== Mus musculus WD repeat-containing protein 26 (Wdr26) ==

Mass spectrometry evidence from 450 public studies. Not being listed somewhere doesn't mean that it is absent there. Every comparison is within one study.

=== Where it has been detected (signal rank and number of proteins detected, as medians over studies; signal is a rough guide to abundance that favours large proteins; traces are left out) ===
• bone marrow inflammatory monocytes; no. 910 of 6700 (1 study)
• reticulocytes; no. 510 of 2000 (1 study)
• mini-oocytes; no. 1100 of 6000 (1 study)
• activated splenocytes; no. 1100 of 5000 (1 study)
• iKras PDAC cells; no. 1200 of 5100 (1 study)
• naive CD4+ T cells; no. 1100 of 4200 (2 studies, 790 to 1300)
• activated CD4+ T cells; no. 1200 of 4600 (2 studies)
• hepatoma cells; no. 1700 of 8600 (1 study)
• ML-1 cells; no. 1500 of 7000 (1 study)
• round spermatids; no. 1400 of 6100 (2 studies, 1400 to 1500)
• spinal cord neural stem cells; no. 1400 of 5400 (1 study)
• spinal cord stem cell cultures; no. 1700 of 7700 (1 study)
• activated B cells; no. 1800 of 7800 (2 studies, 870 to 2600)
• MutuDC cells; no. 1600 of 6400 (1 study)
• small intestine; no. 1700 of 6900 (1 study)
• AML cells; no. 1600 of 5600 (1 study)
• midbrain; no. 1500 of 5100 (1 study)
• MII oocytes; no. 1500 of 5200 (2 studies, 1300 to 1800)
• E0771 cells; no. 1700 of 6000 (1 study)
• late 2-cell embryo; no. 1600 of 5200 (2 studies, 1500 to 1600)
• B16-F10 cells; no. 1900 of 7400 (1 study)
• late 1-cell embryo; no. 1600 of 5200 (2 studies, 1300 to 1800)
• NSC-34 cells; no. 1800 of 6300 (1 study)
• neural stem cells; no. 1800 of 6500 (2 studies, 1600 to 2100)
• bone marrow monocytes; no. 1400 of 4100 (1 study)
• LLC cells; no. 1700 of 5500 (1 study)
• lymph node T cells; no. 1900 of 7000 (1 study)
• Th2 cells; no. 1900 of 7200 (2 studies, 1100 to 2800)
• spinal cord macrophages; no. 2100 of 8400 (1 study)
• bone marrow-derived macrophages; no. 1800 of 6100 (9 studies, middle half 1700 to 1900)
• cardiac outflow tract; no. 1800 of 6200 (1 study)
• N9 microglia; no. 1900 of 6300 (1 study)
• blood progenitor cells; no. 2200 of 8300 (1 study)
• B cells; no. 2000 of 6800 (2 studies, 1300 to 2700)
• muscle stem cells; no. 2000 of 6900 (1 study)
• IMG microglial cells; no. 2200 of 7700 (2 studies, 1700 to 2600)
• B16 cells; no. 1800 of 5600 (1 study)
• jejunum; no. 2200 of 7600 (2 studies, 1200 to 3200)
• C2C12 cells; no. 2000 of 6100 (2 studies, 1900 to 2000)
• hippocampal neurons; no. 2200 of 7300 (2 studies, 1600 to 2700)
• preosteoclasts; no. 1900 of 5600 (1 study)
• MH22a cells; no. 2000 of 6300 (1 study)
• activated T cells; no. 1200 of 2300 (1 study)
• podocytes; no. 2200 of 7400 (1 study)
• NCU10K cells; no. 1500 of 3600 (1 study)
• bone marrow; no. 2300 of 7600 (2 studies, 2000 to 2500)
• MIN6 cells; no. 2400 of 8300 (1 study)
• Ba/F3 cells; no. 1900 of 5300 (2 studies, 1400 to 2500)
• Th17 cells; no. 2100 of 6000 (1 study)
• thalamus; no. 2500 of 8800 (1 study)
• AML12 cells; no. 2100 of 5800 (2 studies, 1700 to 2400)
• pericytes; no. 1900 of 5000 (1 study)
• testis; no. 2000 of 5500 (8 studies, middle half 1800 to 2300)
• bone marrow neutrophils; no. 1800 of 4000 (3 studies, 1600 to 2000)
• thymus; no. 2500 of 7800 (3 studies, 1900 to 3100)
• morula; no. 1800 of 4300 (2 studies, 1600 to 2100)
• BV-2 cells; no. 2200 of 6100 (4 studies, 1400 to 3100)
• cortical neurons (Mus musculus with West Nile virus); no. 2000 of 4800 (1 study)
• MEF cells; no. 2000 of 5100 (1 study)
• retinal progenitor cells; no. 2000 of 4700 (1 study)
• spleen B cells; no. 2200 of 5900 (2 studies)
• hematopoietic progenitor cells; no. 2300 of 6600 (1 study)
• glomeruli; no. 2900 of 9700 (1 study)
• CD4+ T cells; no. 2400 of 7100 (7 studies, 1800 to 3100)
• nucleus pulposus; no. 1900 of 4300 (1 study)
• RAW264.7 cells; no. 2100 of 5300 (3 studies, 2100 to 3500)
• cortical astrocytes; no. 2400 of 6500 (1 study)
• lens fiber cells; no. 1400 of 2300 (1 study)
• posterior presomitic mesoderm; no. 2500 of 7400 (1 study)
• macrophages; no. 2200 of 5500 (2 studies)
• lung neutrophils; no. 1900 of 4000 (2 studies, 1500 to 2300)
• diaphragm; no. 2300 of 6100 (1 study)
• liver endothelial cells; no. 1900 of 4100 (1 study)
• hippocampal CA pyramidal cell layer; no. 1900 of 3800 (1 study)
• T cells; no. 2400 of 6100 (3 studies, 2200 to 2600)
• pancreas; no. 2600 of 7400 (2 studies, 860 to 4400)
• C2C12 myotubes; no. 2300 of 5400 (2 studies, 2000 to 2500)
• lineage-negative bone marrow cells; no. 2000 of 4000 (1 study)
• spermatogonia; no. 2400 of 5900 (2 studies, 2300 to 2500)
• cytotoxic T cells; no. 2500 of 6600 (5 studies, 2100 to 2700)
• inhibitory forebrain neurons; no. 1900 of 3800 (1 study)
• cultured microglia; no. 2600 of 7000 (1 study)
• bEnd.3 cells; no. 2300 of 5300 (2 studies, 2000 to 2600)
• calvarial osteoblasts; no. 2200 of 4800 (1 study)
• pancreatic epithelial cells; no. 2300 of 5400 (1 study)
• Paneth cells; no. 2100 of 4600 (1 study)
• full-grown oocytes; no. 1900 of 3800 (2 studies, 1700 to 2200)
• fetal liver HSPCs; no. 1900 of 3800 (1 study)
• anterior presomitic mesoderm; no. 2700 of 7500 (1 study)
• somites; no. 2800 of 7500 (1 study)
• spleen; no. 2700 of 7000 (10 studies, middle half 2200 to 3700)
• hepatocytes; no. 2700 of 7100 (2 studies, 2200 to 3200)
• CD8+ T cells; no. 2600 of 6800 (10 studies, middle half 2200 to 2900)
• spermatocytes; no. 2700 of 7000 (1 study)
• bone marrow pro/pre-B cells; no. 2100 of 4200 (1 study)
• bone marrow-derived dendritic cells; no. 1800 of 3200 (1 study)
• dentate gyrus granule cell layer; no. 2000 of 3700 (1 study)
• calvaria; no. 2200 of 4600 (1 study)
• colon epithelial cells; no. 2700 of 6800 (3 studies, 2600 to 3200)
• cancer-associated fibroblasts; no. 2400 of 5500 (1 study)
• Hoxb8-derived neutrophils; no. 2000 of 3900 (1 study)
• lung tumor; no. 2400 of 5500 (1 study)
• lens; no. 1800 of 3100 (2 studies, 1600 to 2000)
• T-cell blasts; no. 2100 of 4100 (1 study)
• cerebral cortex; no. 2600 of 6300 (11 studies, middle half 2500 to 3100)
• Paneth cells (Mus musculus with Salmonella enterica); no. 2300 of 4600 (1 study)
• prefrontal cortex; no. 2500 of 5600 (4 studies, 1900 to 2700)
• natural killer cells; no. 2300 of 4600 (1 study)
• fibroblasts; no. 2700 of 6400 (2 studies, 2600 to 2800)
• γδT17 cells; no. 2600 of 6100 (1 study)
• neocortex; no. 2400 of 5100 (1 study)
• intestinal epithelial cells; no. 2900 of 7300 (1 study)
• embryonic fibroblasts; no. 2700 of 6400 (19 studies, middle half 2500 to 3100)
• sciatic nerve; no. 2600 of 5800 (4 studies, 1900 to 4100)
• forearm bone; no. 2700 of 6400 (1 study)
• visceral adipose tissue; no. 3200 of 8700 (1 study)
• hippocampus; no. 2400 of 4800 (29 studies, middle half 2000 to 2800)
• primary myoblasts; no. 2500 of 5000 (2 studies, 2000 to 2900)
• femur; no. 2700 of 6200 (1 study)
• nucleus accumbens; no. 2500 of 5400 (1 study)
• NIH-3T3 cells; no. 2500 of 5300 (6 studies, 2000 to 3800)
• subcutaneous adipose tissue; no. 3200 of 8700 (1 study)
• kidney medullary cells; no. 2300 of 4200 (1 study)
• oocytes; no. 2400 of 4700 (2 studies, 2300 to 2500)
• ovary; no. 2900 of 6900 (2 studies, 2400 to 3400)
• microglia; no. 2700 of 6000 (9 studies, middle half 2200 to 2800)
• embryo head; no. 3000 of 7400 (1 study)
• muscle-tendon junction; no. 2100 of 3400 (1 study)
• cortico-hippocampal neurons; no. 2200 of 3800 (1 study)
• thoracic aorta; no. 3100 of 7900 (1 study)
• spleen T cells; no. 2000 of 3300 (1 study)
• liver sinusoidal endothelial cells; no. 2900 of 6500 (1 study)
• mammary tumor cells; no. 1900 of 2700 (1 study)
• blood basophils; no. 2200 of 3700 (1 study)
• forebrain excitatory neurons; no. 2400 of 4700 (1 study)
• dorsal root ganglion; no. 3400 of 8800 (2 studies, 3200 to 3500)
• retina; no. 2900 of 6700 (4 studies, 2400 to 3800)
• striatum; no. 2800 of 6100 (6 studies, 1300 to 3900)
• blastocyst; no. 2400 of 4400 (3 studies, 1400 to 2400)
• tenocytes; no. 2900 of 6200 (1 study)
• lung; no. 2900 of 6300 (13 studies, middle half 2600 to 3600)
• brain; no. 2800 of 6000 (29 studies, middle half 2300 to 3100)
• pelvis; no. 2900 of 6100 (1 study)
• forebrain; no. 3200 of 7600 (1 study)
• primary neurons; no. 3500 of 9200 (1 study)
• lung adenocarcinoma cells; no. 2800 of 5500 (1 study)
• neuroblastoma tumor; no. 3400 of 8200 (2 studies, 2900 to 3900)
• osteoclasts; no. 2200 of 3400 (1 study)
• colon epithelium (Mus musculus with Citrobacter rodentium); no. 3000 of 6300 (1 study)
• cortical cultures (Mus musculus with Human alphaherpesvirus 1); no. 2400 of 4100 (1 study)
• immortalized bone marrow-derived macrophages; no. 2700 of 5100 (3 studies, 2100 to 3700)
• small cell lung cancer cells; no. 2900 of 5700 (1 study)
• mIMCD-3 cells; no. 2700 of 5100 (2 studies, 1800 to 3600)
• LM3 cells; no. 2900 of 5800 (1 study)
• blood myeloid cells; no. 3000 of 6000 (1 study)
• ileum; no. 3000 of 6100 (1 study)
• J774A.1 cells; no. 3000 of 5900 (1 study)
• cerebellum; no. 3200 of 6700 (4 studies, 2600 to 3700)
• left atrium; no. 2800 of 5300 (2 studies, 2600 to 3000)
• cortical cultures; no. 2500 of 4200 (1 study)
• epididymal white adipose tissue; no. 3200 of 6700 (2 studies, 3000 to 3500)
• heart left ventricle; no. 2800 of 5100 (2 studies, 2400 to 3200)
• cortical neurons; no. 3000 of 5800 (6 studies, 2000 to 4000)
• gonadal adipose tissue; no. 3200 of 6400 (1 study)
• Hepa 1-6 cells; no. 3100 of 6100 (2 studies, 2500 to 3700)
• astrocytes; no. 3300 of 6800 (2 studies, 3100 to 3400)
• dentate gyrus; no. 2700 of 4700 (1 study)
• paw skin; no. 3300 of 6900 (2 studies, 3100 to 3500)
• right atrium; no. 3000 of 5500 (2 studies, 2900 to 3000)
• skeletal muscle; no. 2900 of 5200 (4 studies, 1900 to 3700)
• soleus muscle; no. 2800 of 4900 (4 studies, 1900 to 3600)
• distal colon; no. 3100 of 6000 (1 study)
• skin fibroblasts; no. 2900 of 5400 (1 study)
• embryonic cerebral cortex; no. 3200 of 6200 (2 studies, 3100 to 3200)
• Neuro-2a cells; no. 3400 of 7200 (2 studies, 2100 to 4800)
• naive CD8+ T cells; no. 2800 of 4700 (2 studies, 2000 to 3600)
• gastruloids; no. 2900 of 5000 (1 study)
• Hoxb8 progenitor cells; no. 2800 of 4800 (1 study)
• quadriceps muscle; no. 2800 of 4700 (2 studies, 2500 to 3100)
• proximal colon; no. 3200 of 5900 (1 study)
• pluripotent stem cells; no. 3500 of 7000 (1 study)
• brain endothelial cells; no. 3100 of 5500 (3 studies, 1300 to 4300)
• CGR8 cells; no. 3200 of 6000 (1 study)
• circle of Willis; no. 2600 of 4000 (1 study)
• embryonic stem cells; no. 3000 of 5000 (20 studies, middle half 2400 to 3300)
• preCFU-E bone marrow progenitors; no. 2800 of 4400 (1 study)
• peritoneal macrophages; no. 3500 of 6800 (1 study)
• left ventricle; no. 2900 of 4800 (2 studies)
• BMA3.1A7 cells; no. 3100 of 5500 (1 study)
• kidney glomerulus; no. 3900 of 8800 (1 study)
• GT1-7 cells; no. 2600 of 3700 (1 study)
• lung fibroblasts; no. 3600 of 7100 (1 study)
• cultured hippocampal neurons; no. 2800 of 4400 (1 study)
• brown adipose tissue; no. 3600 of 7000 (2 studies, 3500 to 3600)
• peritoneal mast cells; no. 2900 of 4700 (1 study)
• right ventricle; no. 3000 of 4900 (2 studies, 2900 to 3000)
• induced regulatory T cells; no. 2600 of 3800 (1 study)
• pancreatic cancer cells; no. 3600 of 7100 (1 study)
• liver; no. 3300 of 5800 (40 studies, middle half 2900 to 3600)
• intestinal organoids; no. 3100 of 5300 (2 studies, 2700 to 3600)
• CLU177 cells; no. 2800 of 4100 (1 study)
• large intestine; no. 3700 of 7300 (1 study)
• neural retina; no. 3400 of 6200 (2 studies, 3200 to 3700)
• preMegE bone marrow progenitors; no. 2800 of 4200 (1 study)
• colon (Mus musculus with Citrobacter rodentium); no. 3000 of 4700 (1 study)
• embryo; no. 3200 of 5400 (2 studies, 2900 to 3600)
• hypothalamus; no. 3600 of 6700 (4 studies, 2900 to 4000)
• kidney; no. 3700 of 6800 (9 studies, middle half 2900 to 3700)
• peritoneal exudate cells; no. 3100 of 4700 (1 study)
• adipose tissue; no. 3600 of 6500 (1 study)
• stomach; no. 3900 of 7700 (2 studies, 3800 to 4100)
• intestine; no. 3300 of 5300 (2 studies, 1700 to 4800)
• pancreatic cancer organoids; no. 3300 of 5100 (1 study)
• marginal zone B cells; no. 3200 of 4900 (1 study)
• splenic marginal zone B cells; no. 3200 of 4900 (1 study)
• heart; no. 3300 of 5200 (10 studies, middle half 3100 to 3500)
• subcutaneous white adipose tissue; no. 3700 of 6100 (3 studies, 3100 to 3900)
• mast cells; no. 3800 of 6600 (1 study)
• hippocampal graft (Homo sapiens with Mus musculus); no. 4200 of 7600 (1 study)
• splenic red pulp macrophages; no. 3900 of 6400 (1 study)
• gonadal white adipocytes; no. 4200 of 7600 (1 study)
• cortex; no. 3600 of 5400 (2 studies, 2500 to 4600)
• pancreatic islets; no. 4000 of 7000 (4 studies, 1400 to 5300)
• immortalized macrophages; no. 3400 of 4900 (1 study)
• head; no. 3700 of 5800 (1 study)
• glomerulus; no. 4100 of 6300 (3 studies, 3700 to 4300)
• kidney tubules; no. 4300 of 6600 (1 study)
• colon; no. 5000 of 8800 (3 studies, 1900 to 5300)

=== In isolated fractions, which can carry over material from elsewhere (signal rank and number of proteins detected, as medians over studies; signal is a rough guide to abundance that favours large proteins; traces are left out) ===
• C2C12 cells, nucleus; no. 530 of 5800 (1 study)
• macrophages, ribosomes; no. 320 of 1400 (1 study)
• small intestinal epithelial cells, cytosol; no. 920 of 4900 (1 study)
• brain microvessels, microvascular fragments; no. 1300 of 9100 (1 study)
• neocortex, 80S ribosomes; no. 670 of 2200 (1 study)
• hippocampus, cytosol; no. 1300 of 7800 (1 study)
• cerebral cortex, cytosol; no. 1400 of 8200 (1 study)
• small intestinal epithelial cells, membranes; no. 1500 of 6400 (1 study)
• mesothelial cells, cytosol; no. 1300 of 4200 (1 study)
• bone marrow, cytoplasm; no. 1900 of 7300 (1 study)
• cerebral cortex, synaptosomes; no. 2100 of 8100 (1 study)
• hippocampus, synaptosomes; no. 2300 of 8100 (1 study)

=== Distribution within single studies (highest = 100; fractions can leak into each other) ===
• bone marrow 100, spleen 84, brain 71, subcutaneous white adipose tissue 55, down to small intestine 28
• dorsal root ganglion 100, paw skin 79, dorsal spinal cord 66, sciatic nerve 49
• fractions of neural stem cells: cytosol 100, whole 55, nucleus 25
• fractions of 4T1 cells: small extracellular vesicles 100, large extracellular vesicles 61, 2800 g pellet 50, blebbisomes 29, down to motile vesicles 3

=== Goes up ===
• LPS + IL-4 stimulation vs naive, in primary B cells from mouse lymph nodes, activated in culture: 3.7× (n=3)
• activated vs naive, in primary B cells from mouse lymph nodes: 4.5× (n=3)
• LPS and IL-4 (24 h) vs naive, in CD19+ B cells sorted from lymph nodes of adult C57BL/6 mice: 2.7× (n=3)
• anti-CD40 + IL-4 (40 h) vs naive, in B cells purified from lymph nodes of adult C57BL/6 mice: 3.2× (n=3)
• anti-IgM (40 h) vs naive, in B cells purified from lymph nodes of adult C57BL/6 mice: 1.9× (n=3)
• anti-IgM + anti-CD40 (40 h) vs naive, in B cells purified from lymph nodes of adult C57BL/6 mice: 1.5× (n=3)
• anti-IgM + anti-CD40 + IL-4 (40 h) vs naive, in B cells purified from lymph nodes of adult C57BL/6 mice: 3.4× (n=3)
• anti-IgM + IL-4 (40 h) vs naive, in B cells purified from lymph nodes of adult C57BL/6 mice: 3.6× (n=3)
• DSS colitis day 10 vs healthy, in decellularized extracellular matrix of colon from mice: 1.8× (n=5)
• Beng50 vs untreated, wild-type cells, in cultured mouse cells with wild-type ZNG1: 2× (n=4)
• day 3 vs day 0 of reprogramming, wild-type, in mouse embryonic fibroblasts and early iPSC colonies during reprogramming with Yamanaka factors: 1.6× (n=3)
• day 4 neutrophils vs day 0 progenitors, control cells, in neutrophils differentiated from mouse Hoxb8 cells for 4 days vs mouse Hoxb8 cell-derived progenitors, before differentiation: 1.9× (n=3)
• MC38 liver metastases vs intact liver, in decellularized and ECM-enriched liver of C57BL/6 mice: 13× (n=4)
• hepatocyte-specific Atg7 knockout vs control, in cytoplasmic fraction of livers from 3-month-old C57BL/6 mice: 1.8×
• 4F mini-oocytes (day 21) vs in vivo fully grown oocytes, in oocyte-like cells (mini-oocytes) induced in culture from mouse embryonic stem cells vs fully grown oocytes collected from ovaries of mice: 2.5× (n=3)
• 8F mini-oocytes (day 21) vs in vivo fully grown oocytes, in oocyte-like cells (mini-oocytes) induced in culture from mouse embryonic stem cells vs fully grown oocytes collected from ovaries of mice: 2.2× (n=3)
• Maea conditional knockout vs wild type, in sorted blood reticulocytes of mice: 1.7× (n=3)
• Ube2h conditional knockout vs wild type, in sorted blood reticulocytes of mice: 1.9× (n=3)
• Ube2h conditional knockout (Vav1-Cre) vs wild type, in sorted blood reticulocytes of mice: 1.7× (n=3)
• Maea conditional knockout (Vav1-Cre) vs wild type, in sorted blood reticulocytes of mice: 2.2× (n=2)
• early pachytene vs zygotene spermatocytes, in sorted male germ cells from mouse testis: 1.5× (n=3)

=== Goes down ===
• leukemia with homozygous mutant IL7R vs control pro/pre-B cells, in sorted CD45-intermediate B220-intermediate IgM-negative pro- and pre-B cell precursors from bone marrow of mice: 1.7× (n=3)
• corneal abrasion (18 h) vs basal, in Pax6+/- mutant mice, in tears of adult female mice: 2× (n=5)
• Mov10l1 conditional knockout vs littermate control, in testes of adult mice: 1.6× (n=5)

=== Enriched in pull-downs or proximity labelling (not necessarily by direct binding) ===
• FZD4-BioID pull-down vs GFP-BioID pull-down, in streptavidin pull-downs of V5-FZD4-BioID from mouse bEnd.3 brain endothelial cells vs streptavidin pull-downs of GFP-BioID from mouse bEnd.3 brain endothelial cells: 2.5× (n=2)
• FLAG-C18ORF25 pull-down vs FLAG-GFP alone, basal state, in anti-FLAG pull-downs from mouse C2C12 myotubes expressing FLAG-C18ORF25 vs anti-FLAG pull-downs from mouse C2C12 myotubes expressing FLAG-GFP: 6.4× (n=4)
• IRSp53-GFP pull-down vs GFP alone, both untreated, in anti-GFP pull-downs from mouse CAD cells: quantified only in IRSp53 untreated (n=5)
• BirA*-LSD1 pull-down vs BirA*-NLS, retinoic acid for 24 h, in streptavidin pull-downs from mouse embryonic stem cells stably expressing BirA* fusion proteins: 2× (n=4)

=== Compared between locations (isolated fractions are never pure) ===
• MoVes vs small EVs, in extracellular vesicles from mouse 4T1 breast cancer cells: 29× lower (n=3)
• MoVes vs large EVs, in extracellular vesicles from mouse 4T1 breast cancer cells: 23× lower (n=3)
• isolated brain endothelial cells vs full brain tissue, in Mus musculus: 1.7× lower (n=4)
• dorsal spinal cord vs dorsal root ganglia, in Mus musculus: 1.5× lower (n=6)
• kidney vs liver, ZT4, in Mus musculus nuclear extract: 2.1× lower (n=3)
• kidney vs liver, ZT7, in Mus musculus nuclear extract: 1.9× lower (n=3)
• liver vs brain, in Mus musculus: 1.4× lower (n=2)
• nucleus vs whole cell input, in mouse neural stem cells: 2.3× lower (n=4)
• nucleus vs cytosol, in mouse neural stem cells: 4.1× lower (n=4)
• pDC vs cDC1, in Mus musculus: 1.5× lower (n=4)
• TIS vs parental cell lysate, in Mus musculus T-cell blasts: 1.8× lower (n=3)
• exosomes vs parental cell lysate, in Mus musculus T-cell blasts: 3.5× lower (n=3)

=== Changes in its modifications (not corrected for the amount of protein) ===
• S101 phosphorylation (Q8C6G8): long-acting glucagon analogue vs vehicle, chow diet, in liver of mice: 2× higher (n=4)